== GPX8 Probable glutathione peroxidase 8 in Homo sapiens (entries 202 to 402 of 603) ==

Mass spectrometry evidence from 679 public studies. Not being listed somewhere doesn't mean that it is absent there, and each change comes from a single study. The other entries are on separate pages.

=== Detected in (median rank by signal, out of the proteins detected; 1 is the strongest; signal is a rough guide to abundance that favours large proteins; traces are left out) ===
dermal lymphatic endothelial cells; rank 1900 of 4600 (1 study)
HPAF-II cells; rank 1600 of 3400 (2 studies, 1300 to 1900)
ARPE-19 cells; rank 2200 of 6600 (2 studies, 1300 to 3100)
RCC4 cells; rank 2200 of 6300 (1 study)
Huh7 cells; rank 2500 of 7800 (6 studies, 1700 to 5100)
kidney organoids; rank 1700 of 3800 (2 studies, 1700 to 1800)
meningioma; rank 1300 of 2100 (1 study)
ERα-CALUX cells; rank 2000 of 4700 (1 study)
temporal artery; rank 1900 of 4200 (1 study)
KURAMOCHI cells; rank 2100 of 5100 (1 study)
anterior lens capsule; rank 2100 of 5500 (1 study)
brainstem organoids; rank 1600 of 3000 (1 study)
dental pulp stem cells; rank 1900 of 4400 (1 study)
MCF10A cells; rank 2400 of 6800 (6 studies, 2100 to 3200)
fibroblasts (Homo sapiens with Murine respirovirus); rank 2500 of 7300 (1 study)
H4 neuroglioma cells; rank 1700 of 3500 (1 study)
skin tumor; rank 2400 of 6500 (1 study)
A549 cells (Homo sapiens with Influenza B virus); rank 2200 of 5300 (1 study)
skin; rank 2100 of 5000 (2 studies, 2000 to 2300)
SCaBER cells; rank 2200 of 5400 (1 study)
iPS cells; rank 2000 of 4300 (3 studies, 1100 to 2300)
pancreatic stroma; rank 2200 of 5300 (1 study)
iPSC-derived dopaminergic neurons; rank 2900 of 8800 (1 study)
EGI-1 cells; rank 2300 of 5800 (1 study)
1321N1 cells; rank 3200 of 11000 (1 study)
SU.86.86 cells; rank 2700 of 7900 (1 study)
HAP1 cells; rank 2600 of 7100 (9 studies, middle half 2100 to 3300)
Panc-1 cells; rank 2500 of 6600 (5 studies, 2200 to 3100)
SUM159PT cells; rank 2300 of 5600 (5 studies, 1200 to 3800)
H460 cells; rank 1700 of 3000 (1 study)
HFFF-TERT fibroblasts (Homo sapiens with human cytomegalovirus); rank 2400 of 5800 (1 study)
HCT116 cells; rank 2600 of 6700 (17 studies, middle half 2300 to 3200)
H4 cells; rank 2300 of 5100 (1 study)
TIG-3 cells; rank 2600 of 6700 (1 study)
HFFF-TERT fibroblasts (Homo sapiens with Human betaherpesvirus 5); rank 2600 of 7000 (2 studies, 1200 to 4100)
fibroblastic foci; rank 1600 of 2700 (1 study)
neuroepithelial stem cells; rank 1800 of 3200 (1 study)
NIH:OVCAR-3 cells; rank 2200 of 4900 (1 study)
Capan-2 cells; rank 2200 of 4900 (1 study)
NCI-H292 cells; rank 2500 of 6000 (1 study)
melanoma; rank 2700 of 7300 (3 studies, 2400 to 4000)
WM-266-4 cells; rank 1600 of 2500 (1 study)
iPSC-derived midbrain progenitor cells; rank 2700 of 6700 (1 study)
differentiated neural progenitor cells; rank 2600 of 5900 (1 study)
cardiac organoids; rank 2400 of 5200 (2 studies, 1500 to 3300)
SH-SY5Y cells; rank 3100 of 8400 (3 studies, 1100 to 6200)
BLM cells; rank 2900 of 7700 (1 study)
trophectoderm-like cells; rank 3100 of 8600 (1 study)
H441 cells; rank 2900 of 7600 (3 studies, 1900 to 3000)
KYSE-270 cells; rank 3100 of 8300 (1 study)
A549 cells (Homo sapiens with Simian adenovirus Y25 with Severe acute respiratory syndrome coronavirus 2); rank 2700 of 6400 (1 study)
WPMY-1 cells; rank 1900 of 3100 (1 study)
HMEC-1 cells; rank 2000 of 3300 (1 study)
A375R cells; rank 2500 of 5600 (1 study)
giant cell tumor of bone cells; rank 2800 of 7000 (1 study)
RKO cells; rank 2700 of 6500 (6 studies, 1400 to 4600)
AsPC-1 cells; rank 2800 of 6700 (1 study)
SGBS preadipocytes; rank 1700 of 2600 (1 study)
MFM223 and MDA-MB-231 cells; rank 2800 of 6900 (1 study)
differentiated neurons; rank 1900 of 3200 (1 study)
H226 cells; rank 1900 of 3100 (1 study)
A-498 cells; rank 3000 of 7400 (1 study)
KM12SM cells; rank 2800 of 6700 (1 study)
subcutaneous adipose tissue; rank 2400 of 4800 (2 studies, 2100 to 2700)
MCF7 cells; rank 3100 of 8000 (6 studies, 2400 to 5900)
A431 cells; rank 3100 of 8000 (2 studies, 3000 to 3200)
prostate cancer cells; rank 3200 of 8400 (2 studies, 2000 to 4300)
MEL202 R625G-DEG cells; rank 3100 of 7900 (1 study)
HPAC cells; rank 2700 of 6100 (1 study)
143B cells; rank 2400 of 4500 (1 study)
MDA-MB-231 cells; rank 2700 of 5900 (19 studies, middle half 2000 to 3400)
A549-ACE2 cells (Homo sapiens with Severe acute respiratory syndrome-related coronavirus); rank 2700 of 5700 (1 study)
stem cell-derived islets; rank 2400 of 4700 (1 study)
NCI-H1650 cells; rank 2100 of 3300 (1 study)
retinal pigment epithelium; rank 3000 of 7100 (1 study)
bone marrow stromal stem cells; rank 2200 of 3700 (1 study)
HaCaT cells; rank 3300 of 8400 (3 studies, 2600 to 3900)
breast; rank 2900 of 6600 (2 studies, 2500 to 3300)
A549-ACE2 cells; rank 2700 of 5700 (3 studies, 2600 to 3200)
pluripotent stem cells; rank 2700 of 5600 (1 study)
lung adenocarcinoma cells; rank 3000 of 7100 (2 studies, 3000 to 3100)
lung tumor; rank 2900 of 6600 (3 studies, 2700 to 4700)
T47D cells; rank 2900 of 6400 (2 studies, 2800 to 3000)
OMM2.5 cells; rank 2100 of 3400 (1 study)
MDA-MB-468 cells; rank 3400 of 8800 (2 studies, 3400 to 3500)
fibroblasts (Homo sapiens with human cytomegalovirus); rank 3000 of 6600 (1 study)
HEK293T cells; rank 2900 of 6300 (22 studies, middle half 2300 to 3700)
AGS cells; rank 2700 of 5300 (3 studies, 2600 to 4000)
OECM-1 cells; rank 3000 of 6700 (1 study)
HBEC3-KT cells; rank 2500 of 4600 (1 study)
A549-ACE2 cells (Homo sapiens with Severe acute respiratory syndrome coronavirus 2); rank 2800 of 5700 (3 studies, 2500 to 3200)
KM12L4a cells; rank 2800 of 5600 (1 study)
KM12 cells; rank 2700 of 5500 (2 studies, 1700 to 3800)
HFFF2 cells (Homo sapiens with Human betaherpesvirus 5); rank 3100 of 6800 (1 study)
blastocyst; rank 2800 of 5800 (1 study)
pancreas; rank 3000 of 6400 (2 studies, 2100 to 3900)
A673 cells; rank 2900 of 5900 (2 studies, 2300 to 3400)
SK-N-SH cells (Homo sapiens with West Nile virus); rank 2100 of 3200 (1 study)
SiHa cells (Homo sapiens with Human papillomavirus type 16); rank 2400 of 3900 (1 study)
internal thoracic artery endothelial cells; rank 2100 of 3000 (1 study)
mitral valve; rank 2100 of 3000 (1 study)
tumor pericytes; rank 2800 of 5600 (1 study)
cultured cancer cells; rank 3500 of 8300 (1 study)
A549 cells (Homo sapiens with Severe acute respiratory syndrome coronavirus 2); rank 2800 of 5500 (2 studies, 1900 to 3700)
breast tumor; rank 3100 of 6700 (1 study)
ECRF24 cells; rank 2200 of 3300 (1 study)
SK-N-SH cells (Homo sapiens with Japanese encephalitis virus); rank 2200 of 3200 (1 study)
22Rv1 cells; rank 2700 of 5000 (2 studies, 2000 to 3400)
bile duct; rank 2600 of 4600 (1 study)
HGEK-16 gingival keratinocytes (Homo sapiens with Aggregatibacter actinomycetemcomitans); rank 2300 of 3300 (1 study)
synovial membrane; rank 3300 of 7000 (1 study)
A375 cells; rank 3300 of 6800 (7 studies, 2100 to 4800)
LM3 cells; rank 2900 of 5300 (1 study)
HGEK-16 gingival keratinocytes (Homo sapiens with Aggregatibacter aphrophilus with Aggregatibacter actinomycetemcomitans); rank 2300 of 3300 (1 study)
dermal microvascular endothelial cells; rank 3300 of 6700 (2 studies, 2100 to 4400)
SK-N-SH cells; rank 2300 of 3300 (1 study)
OKF6/TERT1 cells; rank 2600 of 4100 (1 study)
QBI-293 cells; rank 3400 of 7000 (1 study)
occipital artery; rank 2600 of 4200 (1 study)
HaCaT cells (Homo sapiens with Human alphaherpesvirus 1); rank 3100 of 5800 (1 study)
ovarian carcinoma; rank 2700 of 4400 (1 study)
LNCaP cells; rank 3300 of 6600 (3 studies, 2900 to 4100)
liver metastasis; rank 3400 of 7000 (1 study)
HEK293 cells; rank 3500 of 7100 (26 studies, middle half 2700 to 4200)
SNU-C5 cells (Homo sapiens with Escherichia coli); rank 3900 of 9100 (1 study)
cancer cell lines; rank 3400 of 6900 (2 studies, 3300 to 3500)
keratinocytes; rank 2600 of 4000 (3 studies, 2400 to 3100)
lung; rank 3900 of 8800 (3 studies, 3500 to 6400)
KM12C cells; rank 3400 of 6800 (1 study)
SK-N-SH cells (Homo sapiens with Severe acute respiratory syndrome coronavirus 2); rank 2800 of 4600 (1 study)
colorectal tumor; rank 3700 of 8000 (2 studies, 3300 to 4100)
SW480 cells; rank 3300 of 6500 (5 studies, 2000 to 3600)
A549-hACE2 cells (Homo sapiens with Severe acute respiratory syndrome coronavirus 2); rank 3400 of 6700 (1 study)
craniopharyngioma; rank 3000 of 5300 (1 study)
CHME3 cells; rank 2600 of 3800 (1 study)
heart left ventricle; rank 3100 of 5500 (1 study)
pancreatic duct-like organoids; rank 3000 of 5200 (2 studies, 2600 to 3400)
endothelial cells; rank 2700 of 4300 (1 study)
THP-1 cells; rank 3300 of 6200 (1 study)
A549-hACE2 cells; rank 3400 of 6700 (1 study)
OV81.2 cells; rank 3600 of 7200 (1 study)
LNCaP AI cells; rank 3500 of 6700 (1 study)
liver spheroids; rank 3300 of 5900 (1 study)
Hep3B2.1-7 cells; rank 3500 of 6600 (1 study)
ovarian clear cell carcinoma cells; rank 3400 of 6100 (1 study)
iPSC-derived retinal pigment epithelium; rank 3700 of 7600 (1 study)
SK-MEL-239 cells; rank 2900 of 4700 (1 study)
Huh7 cells (Homo sapiens with Severe acute respiratory syndrome coronavirus 2); rank 2800 of 4200 (1 study)
SNU-C5 cells; rank 3900 of 8000 (1 study)
BeWo b30 cells; rank 2800 of 4000 (1 study)
induced neurons; rank 3300 of 5900 (3 studies, 2200 to 3800)
HEK293 Flp-In cells; rank 4000 of 8400 (1 study)
gastric cancer cell lines; rank 3800 of 7500 (1 study)
SKOV3-IP1 cells; rank 3500 of 6300 (1 study)
Ewing sarcoma xenograft tumors (Homo sapiens with Mus musculus); rank 3300 of 5600 (1 study)
LM2 cells; rank 3800 of 7400 (1 study)
prostate cancer organoids; rank 3700 of 7100 (1 study)
NT2-D1 cells; rank 3100 of 4800 (1 study)
head and neck squamous cell carcinoma tumor; rank 4300 of 9200 (1 study)
pancreatic neuroendocrine neoplasm; rank 3800 of 7000 (1 study)
liver; rank 3100 of 4600 (1 study)
luminal progenitor cells; rank 3500 of 5800 (1 study)
Calu-3 cells (Homo sapiens with Severe acute respiratory syndrome coronavirus 2); rank 4000 of 7500 (2 studies, 3800 to 4300)
NCI-H660 cells; rank 4600 of 9500 (1 study)
N/TERT keratinocytes; rank 3200 of 4700 (1 study)
T-REx-293 cells; rank 4000 of 7100 (2 studies, 3500 to 4600)
A549 cells (Homo sapiens with Human adenovirus C serotype 5); rank 3600 of 5600 (1 study)
NCI-H1568 cells; rank 4200 of 7200 (1 study)
K029A cells; rank 4000 of 6600 (1 study)
PNT1A cells; rank 3600 of 5300 (1 study)
BT-20 cells; rank 4500 of 8100 (1 study)
bronchial epithelial cells; rank 3700 of 5500 (1 study)
MCF7 and T47D cells; rank 4400 of 7400 (1 study)
exocrine pancreas parenchyma; rank 4000 of 5900 (1 study)
embryoid bodies; rank 4400 of 7200 (1 study)
HCCLM3 cells; rank 4000 of 5800 (1 study)
colon cancer cells; rank 4200 of 6100 (1 study)
urothelial cells; rank 4700 of 7500 (1 study)
MD55A3 cells; rank 4800 of 7700 (1 study)
HepG2 cells; rank 4700 of 7200 (4 studies, 2600 to 5800)
urothelial cells (Homo sapiens with BK polyomavirus); rank 4800 of 7500 (1 study)
Merkel cell carcinoma xenograft tumor (Homo sapiens with Mus musculus); rank 5700 of 11000 (1 study)
iPSC-derived neural cells; rank 5100 of 8300 (1 study)
cultured breast cell line; rank 4700 of 6900 (1 study)
LS180 cells; rank 5900 of 11000 (1 study)
iPSC-derived neuronal cells; rank 5200 of 7600 (1 study)

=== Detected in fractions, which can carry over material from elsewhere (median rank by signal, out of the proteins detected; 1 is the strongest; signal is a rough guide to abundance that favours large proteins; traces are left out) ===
IMR-90 cells, insoluble fraction; rank 130 of 7300 (1 study)
IMR-90 cells, soluble fraction; rank 270 of 7100 (1 study)
glioblastoma cells, mitochondria-associated membranes; rank 320 of 7500 (1 study)
THP-1 macrophages, lipid droplets; rank 170 of 1600 (1 study)
HEK293T cells, REEP5-positive ER membrane vesicles; rank 300 of 3700 (1 study)
myoblasts, membranes; rank 290 of 3000 (1 study)
metastatic melanoma tissue, extracellular vesicles; rank 430 of 6000 (1 study)
MRC-5 cells, membranes; rank 300 of 2800 (1 study)
A549 cells, early endosomes (Homo sapiens with Influenza A virus); rank 500 of 7400 (1 study)
trophectoderm stem cells, nanovesicles; rank 300 of 2100 (1 study)
HEK293T cells, SEC61b-positive ER membrane vesicles; rank 280 of 1700 (1 study)
SHEP21N cells, membranes; rank 380 of 3200 (1 study)
fibroblasts, mitochondria; rank 330 of 2300 (1 study)
iPSC-derived cardiac fibroblast matrix, decellularized extracellular matrix; rank 520 of 5700 (1 study)
foreskin fibroblasts, cytoplasm; rank 560 of 5900 (1 study)